== Mitochondrial chaperone TCM62 (TCM62) in Saccharomyces cerevisiae ==

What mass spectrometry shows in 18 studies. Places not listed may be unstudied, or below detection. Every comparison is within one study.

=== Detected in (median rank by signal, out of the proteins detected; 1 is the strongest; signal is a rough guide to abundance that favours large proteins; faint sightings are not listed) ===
- cultured cells [rank 2500 of 4000 (9 studies, middle half 1800 to 2600)]

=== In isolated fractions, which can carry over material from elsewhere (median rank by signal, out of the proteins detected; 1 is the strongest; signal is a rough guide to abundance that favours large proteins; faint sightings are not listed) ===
- cultured cells, mitochondria [rank 630 of 2600 (3 studies, 260 to 760)]
- cultured cells, vacuolar membrane [rank 760 of 2600 (1 study)]

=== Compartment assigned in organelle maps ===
- mitochondrion [yeast cells]

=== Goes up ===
- 2 h glycerol at 37°C vs glucose, wild type, in Saccharomyces cerevisiae BY4741 cells: 1.6x (n=4)
- 2 ug/ml tunicamycin (3 h) vs untreated, in whole-cell homogenate of Saccharomyces cerevisiae (strain SSY122) cells grown in SCD medium: quantified only in tunicamycin (n=3)

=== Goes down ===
- nitrogen limitation (C/N 30) vs carbon limitation, in Saccharomyces cerevisiae chemostat cultures at dilution rate 0.2 per hour: 1.3x (n=2)
- nitrogen limitation (C/N 50) vs carbon limitation, in Saccharomyces cerevisiae chemostat cultures at dilution rate 0.2 per hour: 1.5x (n=2)
- 2 h recovery vs YPE growth, wild type, in Saccharomyces cerevisiae cells: 1.5x (n=3)
- prior heat shock vs no heat shock, 1 h glucose starvation, in haploid Saccharomyces cerevisiae cells grown in SCD medium: 1.7x (n=4)